# Rattus norvegicus Sestd1, SEC14 domain and spectrin repeat-containing protein 1

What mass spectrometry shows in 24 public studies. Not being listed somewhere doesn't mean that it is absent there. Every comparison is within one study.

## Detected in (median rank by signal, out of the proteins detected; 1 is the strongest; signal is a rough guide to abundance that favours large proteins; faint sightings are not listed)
* cortical neurons [#1300 of 4700 (1 study)]
* frontal cortex [#1900 of 5800 (2 studies, 1700 to 2100)]
* hippocampus [#2000 of 5600 (5 studies, 1200 to 2900)]
* brain [#2200 of 6100 (2 studies, 1700 to 2600)]
* cerebral cortex [#1800 of 3900 (1 study)]
* heart primordium [#2700 of 7200 (1 study)]
* INS-1E cells [#3500 of 10000 (1 study)]
* kidney [#3100 of 7600 (2 studies, 2300 to 3900)]
* medial prefrontal cortex [#2400 of 4500 (1 study)]
* primitive heart tube [#3100 of 7100 (1 study)]
* neocortex [#2200 of 3300 (1 study)]
* cerebellum molecular layer [#2900 of 5100 (1 study)]
* medial amygdala [#2800 of 4500 (1 study)]
* kidney tubules [#3200 of 5900 (1 study)]
* cerebellar white matter [#3000 of 4900 (1 study)]
* trigeminal ganglion [#3000 of 4800 (1 study)]
* heart [#3800 of 6700 (1 study)]
* nucleus accumbens [#3600 of 5900 (2 studies, 2400 to 4700)]
* neurointermediate lobe of pituitary [#4900 of 7800 (1 study)]

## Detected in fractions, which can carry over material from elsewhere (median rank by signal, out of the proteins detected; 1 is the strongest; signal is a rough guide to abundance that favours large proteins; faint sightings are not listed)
* frontal cortex, synaptosomes [#1600 of 6700 (1 study)]
* INS-1E cells, cytoplasm [#2000 of 6800 (1 study)]

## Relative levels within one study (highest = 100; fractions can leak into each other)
* fractions of INS-1E cells: cytoplasm 100, whole 50, nucleus 23, membranes 13

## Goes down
* rat INS-1E insulinoma cells; thapsigargin 200 nM (24 h) vs untreated: 1.4x (n=2)

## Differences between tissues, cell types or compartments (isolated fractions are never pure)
* Rattus norvegicus INS-1E cells; cytoplasm vs total lysate: 1.6x higher (n=3)
* Rattus norvegicus INS-1E cells; membrane fraction vs total lysate: 4.7x lower (n=3)
* Rattus norvegicus INS-1E cells; nucleus vs total lysate: 2.3x lower (n=3)